**Caenorhabditis elegans snrp-40.1 – U5 small nuclear ribonucleoprotein 40 kDa protein**

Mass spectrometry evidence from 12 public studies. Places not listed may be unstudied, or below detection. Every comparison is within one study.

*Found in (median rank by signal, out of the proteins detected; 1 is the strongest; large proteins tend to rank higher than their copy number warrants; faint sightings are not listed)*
embryo	#920 of 1900 (1 study)
whole organism	#2100 of 5100 (3 studies, 2000 to 2200)
young adult	#2900 of 5200 (2 studies, 2300 to 3500)
whole animal	#3000 of 5000 (3 studies, 1500 to 3200)

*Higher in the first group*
insoluble protein aggregates from Caenorhabditis elegans; day 6 vs day 0, wild type: 1.7x (n=3)
whole 4-day-old adult Caenorhabditis elegans EG1285 unc-47p::GFP GABAergic reporter worms; 200 µg/mL silica nanoparticles vs water mock control: 2.6x (n=6)
1-day-old adult Caenorhabditis elegans sek-1 mutant worms; cisplatin (300 ug/ml, 6 h) vs untreated, in sek-1 mutants: 1.3x (n=4)

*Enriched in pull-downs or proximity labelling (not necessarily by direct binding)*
anti-GFP nanobody pull-downs from embryo extracts of C. elegans expressing GFP-3xFLAG-CMTR-1; GFP-CMTR-1 pull-down vs control beads: quantified only in GFP-CMTR-1 IP (n=4)